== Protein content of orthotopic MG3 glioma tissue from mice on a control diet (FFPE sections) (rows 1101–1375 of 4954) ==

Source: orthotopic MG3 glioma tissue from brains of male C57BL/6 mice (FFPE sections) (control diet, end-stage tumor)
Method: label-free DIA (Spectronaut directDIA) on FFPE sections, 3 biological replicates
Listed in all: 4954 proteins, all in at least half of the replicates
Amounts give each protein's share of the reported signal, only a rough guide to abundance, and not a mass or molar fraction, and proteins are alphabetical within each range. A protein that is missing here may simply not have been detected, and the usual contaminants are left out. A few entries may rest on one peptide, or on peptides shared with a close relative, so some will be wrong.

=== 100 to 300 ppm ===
gene,accession,protein
Abce1,P61222,ATP-binding cassette sub-family E member 1
Acaa2,Q8BWT1,"3-ketoacyl-CoA thiolase, mitochondrial"
Acad9,Q8JZN5,"Complex I assembly factor ACAD9, mitochondrial"
Acadl,P51174,"Long-chain specific acyl-CoA dehydrogenase, mitochondrial"
Acadm,P45952,"Medium-chain specific acyl-CoA dehydrogenase, mitochondrial"
Acads,Q07417,"Short-chain specific acyl-CoA dehydrogenase, mitochondrial"
Acadvl,P50544,"Very long-chain specific acyl-CoA dehydrogenase, mitochondrial"
Acot1,O55137,Acyl-coenzyme A thioesterase 1
Acsbg1,Q99PU5,Long-chain-fatty-acid--CoA ligase ACSBG1
Acsf2,Q8VCW8,"Medium-chain acyl-CoA ligase ACSF2, mitochondrial"
Add3,Q9QYB5,Gamma-adducin
Adsl,P54822,Adenylosuccinate lyase
Afg3l2,Q8JZQ2,Mitochondrial inner membrane m-AAA protease component AFG3L2
Ago2,Q8CJG0,Protein argonaute-2
Ahcyl2,Q68FL4,Putative adenosylhomocysteinase 3
Aifm1,Q9Z0X1,"Apoptosis-inducing factor 1, mitochondrial"
Akap12,Q9WTQ5,A-kinase anchor protein 12
Aldh1a1,P24549,Aldehyde dehydrogenase 1A1
Aldh1a7,O35945,"Aldehyde dehydrogenase, cytosolic 1"
Anxa3,O35639,Annexin A3
Anxa7,Q07076,Annexin A7
Ap1b1,O35643,AP-1 complex subunit beta-1
Apmap,Q9D7N9,Adipocyte plasma membrane-associated protein
Arhgef2,Q60875,Rho guanine nucleotide exchange factor 2
Asl,Q91YI0,Argininosuccinate lyase
Asph,Q8BSY0,Aspartyl/asparaginyl beta-hydroxylase
Atp2b4,Q6Q477,Plasma membrane calcium-transporting ATPase 4
Atp5pf,P97450,"ATP synthase peripheral stalk subunit F6, mitochondrial"
Atp6ap1,Q9R1Q9,V-type proton ATPase subunit S1
Atp6v1g2,Q9WTT4,V-type proton ATPase subunit G 2
Bpgm,P15327,Bisphosphoglycerate mutase
Btf3,Q64152,Transcription factor BTF3
Bzw1,Q9CQC6,eIF5-mimic protein 2
Cab39,Q06138,Calcium-binding protein 39
Cacna2d1,O08532,Voltage-dependent calcium channel subunit alpha-2/delta-1
Cadps,Q80TJ1,Calcium-dependent secretion activator 1
Calb2,Q08331,Calretinin
Capn2,O08529,Calpain-2 catalytic subunit
Caprin1,Q60865,Caprin-1
Cars1,Q9ER72,"Cysteine--tRNA ligase, cytoplasmic"
Cask,O70589,Peripheral plasma membrane protein CASK
Cbs,Q91WT9,Cystathionine beta-synthase
Ccar1,Q8CH18,Cell division cycle and apoptosis regulator protein 1
Ccar2,Q8VDP4,Cell cycle and apoptosis regulator protein 2
Cd74,P04441,H-2 class II histocompatibility antigen gamma chain
Cd99,Q8VCN6,CD99 antigen
Cdh4,P39038,Cadherin-4
Cend1,Q9JKC6,Cell cycle exit and neuronal differentiation protein 1
Chp1,P61022,Calcineurin B homologous protein 1
Cirbp,P60824,Cold-inducible RNA-binding protein
Cisd1,Q91WS0,CDGSH iron-sulfur domain-containing protein 1
Ckap5,A2AGT5,Cytoskeleton-associated protein 5
Ckmt1,P30275,"Creatine kinase U-type, mitochondrial"
Clip2,Q9Z0H8,CAP-Gly domain-containing linker protein 2
Clu,Q06890,Clusterin
Cnpy3,Q9DAU1,Protein canopy homolog 3
Cnrip1,Q5M8N0,CB1 cannabinoid receptor-interacting protein 1
Col18a1,P39061,Collagen alpha-1(XVIII) chain
Cope,O89079,Coatomer subunit epsilon
Copg1,Q9QZE5,Coatomer subunit gamma-1
Copg2,Q9QXK3,Coatomer subunit gamma-2
Cops3,O88543,COP9 signalosome complex subunit 3
Cops4,O88544,COP9 signalosome complex subunit 4
Cops6,O88545,COP9 signalosome complex subunit 6
Cpne3,Q8BT60,Copine-3
Cpne6,Q9Z140,Copine-6
Cpsf6,Q6NVF9,Cleavage and polyadenylation specificity factor subunit 6
Creld2,Q9CYA0,Protein disulfide isomerase Creld2
Crkl,P47941,Crk-like protein
Cryz,P47199,Quinone oxidoreductase
Csde1,Q91W50,Cold shock domain-containing protein E1
Csnk2a1,Q60737,Casein kinase II subunit alpha
Csnk2b,P67871,Casein kinase II subunit beta
Cstf2,Q8BIQ5,Cleavage stimulation factor subunit 2
Ctnna2,Q61301,Catenin alpha-2
Cyb5b,Q9CQX2,Cytochrome b5 type B
Dctn3,Q9Z0Y1,Dynactin subunit 3
Ddb1,Q3U1J4,DNA damage-binding protein 1
Decr1,Q9CQ62,"2,4-dienoyl-CoA reductase [(3E)-enoyl-CoA-producing], mitochondrial"
Dhrs1,Q99L04,Dehydrogenase/reductase SDR family member 1
Dlg4,Q62108,Disks large homolog 4
Dnaja1,P63037,DnaJ homolog subfamily A member 1
Dnaja2,Q9QYJ0,DnaJ homolog subfamily A member 2
Dnajc3,Q91YW3,DnaJ homolog subfamily C member 3
Drap1,Q9D6N5,Dr1-associated corepressor
Drg2,Q9QXB9,Developmentally-regulated GTP-binding protein 2
Dync1i2,O88487,Cytoplasmic dynein 1 intermediate chain 2
Dync1li1,Q8R1Q8,Cytoplasmic dynein 1 light intermediate chain 1
Dynlrb1,P62627,Dynein light chain roadblock-type 1
Echs1,Q8BH95,"Enoyl-CoA hydratase, mitochondrial"
Eci1,P42125,"Enoyl-CoA delta isomerase 1, mitochondrial"
Edf1,Q9JMG1,Endothelial differentiation-related factor 1
Efl1,Q8C0D5,Elongation factor-like GTPase 1
Eif1ax,Q8BMJ3,"Eukaryotic translation initiation factor 1A, X-chromosomal"
Eif3e,P60229,Eukaryotic translation initiation factor 3 subunit E
Eif3h,Q91WK2,Eukaryotic translation initiation factor 3 subunit H
Eif3j1,Q3UGC7,Eukaryotic translation initiation factor 3 subunit J-A
Eif3k,Q9DBZ5,Eukaryotic translation initiation factor 3 subunit K
Eif5,P59325,Eukaryotic translation initiation factor 5
Emc6,Q9CQW0,ER membrane protein complex subunit 6
Epb41l1,Q9Z2H5,Band 4.1-like protein 1
Erlin2,Q8BFZ9,Erlin-2
FAM120A,Q6A0A9,Constitutive coactivator of PPAR-gamma-like protein 1
Fcsk,Q7TMC8,L-fucose kinase
Fermt2,Q8CIB5,Fermitin family homolog 2
Fga,E9PV24,Fibrinogen alpha chain
Fkbp1a,P26883,Peptidyl-prolyl cis-trans isomerase FKBP1A
Flnc,Q8VHX6,Filamin-C
Flot2,Q60634,Flotillin-2
Fn1,P11276,Fibronectin
Fxr1,Q61584,RNA-binding protein FXR1
G6pdx,Q00612,Glucose-6-phosphate 1-dehydrogenase X
Gaa,P70699,Lysosomal alpha-glucosidase
Gad2,P48320,Glutamate decarboxylase 2
Gap43,P06837,Neuromodulin
Gcdh,Q60759,"Glutaryl-CoA dehydrogenase, mitochondrial"
Gfpt1,P47856,Glutamine--fructose-6-phosphate aminotransferase [isomerizing] 1
Glrx3,Q9CQM9,Glutaredoxin-3
Gnai1,B2RSH2,Guanine nucleotide-binding protein G(i) subunit alpha-1
Gnaq,P21279,Guanine nucleotide-binding protein G(q) subunit alpha
Gphn,Q8BUV3,Gephyrin
Gps1,Q99LD4,COP9 signalosome complex subunit 1
Grm2,Q14BI2,Metabotropic glutamate receptor 2
H2ax,P27661,Histone H2AX
Hacd3,Q8K2C9,Very-long-chain (3R)-3-hydroxyacyl-CoA dehydratase 3
Hadh,Q61425,"Hydroxyacyl-coenzyme A dehydrogenase, mitochondrial"
Hagh,Q99KB8,"Hydroxyacylglutathione hydrolase, mitochondrial"
Hdac1,O09106,Histone deacetylase 1
Hdgfl3,Q9JMG7,Hepatoma-derived growth factor-related protein 3
Hdhd2,Q3UGR5,Haloacid dehalogenase-like hydrolase domain-containing protein 2
Hip1,Q8VD75,Huntingtin-interacting protein 1
Hmox2,O70252,Heme oxygenase 2
Hpx,Q91X72,Hemopexin
Hspg2,Q05793,Basement membrane-specific heparan sulfate proteoglycan core protein
Igsf8,Q8R366,Immunoglobulin superfamily member 8
Kcnj10,Q9JM63,ATP-sensitive inward rectifier potassium channel 10
Krt19,P19001,"Keratin, type I cytoskeletal 19"
Lamtor3,O88653,Ragulator complex protein LAMTOR3
Larp4,Q8BWW4,La-related protein 4
Lima1,Q9ERG0,LIM domain and actin-binding protein 1
Lin7c,O88952,Protein lin-7 homolog C
Lmcd1,Q8VEE1,LIM and cysteine-rich domains protein 1
Lrrc47,Q505F5,Leucine-rich repeat-containing protein 47
Lsm2,O35900,U6 snRNA-associated Sm-like protein LSm2
Lsm6,P62313,U6 snRNA-associated Sm-like protein LSm6
Lsm7,Q9CQQ8,U6 snRNA-associated Sm-like protein LSm7
Mag,P20917,Myelin-associated glycoprotein
Magt1,Q9CQY5,Dolichyl-diphosphooligosaccharide--protein glycosyltransferase subunit MAGT1
Mapre2,Q8R001,Microtubule-associated protein RP/EB family member 2
Mapre3,Q6PER3,Microtubule-associated protein RP/EB family member 3
Mat1a,Q91X83,S-adenosylmethionine synthase isoform type-1
Mat2b,Q99LB6,Methionine adenosyltransferase 2 subunit beta
Matn4,O89029,Matrilin-4
Mcm6,P97311,DNA replication licensing factor MCM6
Moxd1,Q9CXI3,DBH-like monooxygenase protein 1
Mrps34,Q9JIK9,Small ribosomal subunit protein mS34
Mrto4,Q9D0I8,mRNA turnover protein 4 homolog
Msi2,Q920Q6,RNA-binding protein Musashi homolog 2
mt-Nd2,P03893,NADH-ubiquinone oxidoreductase chain 2
Mthfd1,Q922D8,"C-1-tetrahydrofolate synthase, cytoplasmic"
Mtnap1,Q6PIX9,Mitochondrial nucleoid-associated protein 1
Mybbp1a,Q7TPV4,Myb-binding protein 1A
Myg1,Q9JK81,MYG1 exonuclease
Myo1b,P46735,Unconventional myosin-Ib
Naga,Q9QWR8,Alpha-N-acetylgalactosaminidase
Napa,Q9DB05,Alpha-soluble NSF attachment protein
Nckap1,P28660,Nck-associated protein 1
Ndufa2,Q9CQ75,NADH dehydrogenase [ubiquinone] 1 alpha subcomplex subunit 2
Ndufb1,P0DN34,NADH dehydrogenase [ubiquinone] 1 beta subcomplex subunit 1
Ndufb11,O09111,"NADH dehydrogenase [ubiquinone] 1 beta subcomplex subunit 11, mitochondrial"
Ndufc2,Q9CQ54,NADH dehydrogenase [ubiquinone] 1 subunit C2
Ndufs7,Q9DC70,"NADH dehydrogenase [ubiquinone] iron-sulfur protein 7, mitochondrial"
Nop58,Q6DFW4,Nucleolar protein 58
Npc2,Q9Z0J0,NPC intracellular cholesterol transporter 2
Nsun2,Q1HFZ0,RNA cytosine C(5)-methyltransferase NSUN2
Nucks1,Q80XU3,Nuclear ubiquitous casein and cyclin-dependent kinase substrate 1
Nudt3,Q9JI46,Diphosphoinositol polyphosphate phosphohydrolase 1
Nudt5,Q9JKX6,ADP-sugar pyrophosphatase
Pacsin2,Q9WVE8,Protein kinase C and casein kinase substrate in neurons protein 2
Pafah1b1,P63005,Platelet-activating factor acetylhydrolase IB subunit beta
Pak1,O88643,Serine/threonine-protein kinase PAK 1
Pcyox1l,Q8C7K6,Prenylcysteine oxidase 1-like
Pdxp,P60487,Chronophin
Pfdn5,Q9WU28,Prefoldin subunit 5
Picalm,Q7M6Y3,Phosphatidylinositol-binding clathrin assembly protein
Plod3,Q9R0E1,Multifunctional procollagen lysine hydroxylase and glycosyltransferase LH3
Plpp3,Q99JY8,Phospholipid phosphatase 3
Por,P37040,NADPH--cytochrome P450 reductase
Ppp1r9b,Q6R891,Neurabin-2
Ppp2r1b,Q7TNP2,Serine/threonine-protein phosphatase 2A 65 kDa regulatory subunit A beta isoform
Prep,Q9QUR6,Prolyl endopeptidase
Prkar2b,P31324,cAMP-dependent protein kinase type II-beta regulatory subunit
Prkca,P20444,Protein kinase C alpha type
Prkcb,P68404,Protein kinase C beta type
Prph,P15331,Peripherin
Prpsap2,Q8R574,Phosphoribosyl pyrophosphate synthase-associated protein 2
Psma5,Q9Z2U1,Proteasome subunit alpha type-5
Psmb5,O55234,Proteasome subunit beta type-5
Psmb7,P70195,Proteasome subunit beta type-7
Psmc6,P62334,26S proteasome regulatory subunit 10B
Psmd4,O35226,26S proteasome non-ATPase regulatory subunit 4
Psmd9,Q9CR00,26S proteasome non-ATPase regulatory subunit 9
Psme3,P61290,Proteasome activator complex subunit 3
Purg,Q8R4E6,Purine-rich element-binding protein gamma
Pzp,Q61838,Pregnancy zone protein
Rab31,Q921E2,Ras-related protein Rab-31
Rbm14,Q8C2Q3,RNA-binding protein 14
Rcn3,Q8BH97,Reticulocalbin-3
Rhog,P84096,Rho-related GTP-binding protein RhoG
Rlbp1,Q9Z275,Retinaldehyde-binding protein 1
Rnf213,E9Q555,E3 ubiquitin-protein ligase RNF213
Rnps1,Q99M28,RNA-binding protein with serine-rich domain 1
Rpa1,Q8VEE4,Replication protein A 70 kDa DNA-binding subunit
Rsu1,Q01730,Ras suppressor protein 1
RtcA,Q9D7H3,RNA 3'-terminal phosphate cyclase
S100a11,P50543,Protein S100-A11
Sae1,Q9R1T2,SUMO-activating enzyme subunit 1
Scarb2,O35114,Lysosome membrane protein 2
Sec31a,Q3UPL0,Protein transport protein Sec31A
Sf1,Q64213,Splicing factor 1
Sf3a1,Q8K4Z5,Splicing factor 3A subunit 1
Sgta,Q8BJU0,Small glutamine-rich tetratricopeptide repeat-containing protein alpha
Sh3gl1,Q62419,Endophilin-A2
Sh3gl2,Q62420,Endophilin-A1
Slc12a9,Q99MR3,Solute carrier family 12 member 9
Slc17a6,Q8BLE7,Vesicular glutamate transporter 2
Slc25a22,Q9D6M3,Mitochondrial glutamate carrier 1
Slc27a5,Q4LDG0,Long-chain fatty acid transport protein 5
Smap2,Q7TN29,Stromal membrane-associated protein 2
Snca,O55042,Alpha-synuclein
Snrnp200,Q6P4T2,U5 small nuclear ribonucleoprotein 200 kDa helicase
Snrpf,P62307,Small nuclear ribonucleoprotein F
Snx1,Q9WV80,Sorting nexin-1
Sod2,P09671,"Superoxide dismutase [Mn], mitochondrial"
Sord,Q64442,Sorbitol dehydrogenase
Sparc,P07214,SPARC
Spcs1,Q9D958,Signal peptidase complex subunit 1
Src,P05480,Proto-oncogene tyrosine-protein kinase Src
Srsf10,Q9R0U0,Serine/arginine-rich splicing factor 10
Ssr4,Q62186,Translocon-associated protein subunit delta
Stx2,Q00262,Syntaxin-2
Stx7,O70439,Syntaxin-7
Stxbp3,Q60770,Syntaxin-binding protein 3
Suclg1,Q9WUM5,"Succinate--CoA ligase [ADP/GDP-forming] subunit alpha, mitochondrial"
Sugt1,Q9CX34,Protein SGT1 homolog
Sult1a1,P52840,Sulfotransferase 1A1
Synj1,Q8CHC4,Synaptojanin-1
Syt1,P46096,Synaptotagmin-1
Tap1,P21958,Antigen peptide transporter 1
Tars3,Q8BLY2,"Threonine--tRNA ligase 2, cytoplasmic"
Tbca,P48428,Tubulin-specific chaperone A
Tecr,Q9CY27,Very-long-chain enoyl-CoA reductase
Tm9sf2,P58021,Transmembrane 9 superfamily member 2
Tmem256,Q5F285,Transmembrane protein 256
Tmx3,Q8BXZ1,Protein disulfide-isomerase TMX3
Tomm70,Q9CZW5,Mitochondrial import receptor subunit TOM70
Top1,Q04750,DNA topoisomerase 1
Tst,P52196,Thiosulfate sulfurtransferase
Ttll12,Q3UDE2,Tubulin--tyrosine ligase-like protein 12
Twf1,Q91YR1,Twinfilin-1
Txn2,P97493,"Thioredoxin, mitochondrial"
Txndc17,Q9CQM5,Thioredoxin domain-containing protein 17
Ube2d3/Ube2d2,P61079,Ubiquitin-conjugating enzyme E2 D3
Ubl5,Q9EPV8,Ubiquitin-like protein 5
Ubqln2,Q9QZM0,Ubiquilin-2
Upf1,Q9EPU0,Regulator of nonsense transcripts 1
Uroc1,Q8VC12,Urocanate hydratase
Usp24,B1AY13,Ubiquitin carboxyl-terminal hydrolase 24
Vbp1,P61759,Prefoldin subunit 3
Vps33a,Q9D2N9,Vacuolar protein sorting-associated protein 33A
Vps4b,P46467,Vacuolar protein sorting-associated protein 4B
Vsnl1,P62761,Visinin-like protein 1
Wbp2,P97765,WW domain-binding protein 2
Ybx1,P62960,Y-box-binding protein 1
Znf207,Q9JMD0,BUB3-interacting and GLEBS motif-containing protein ZNF207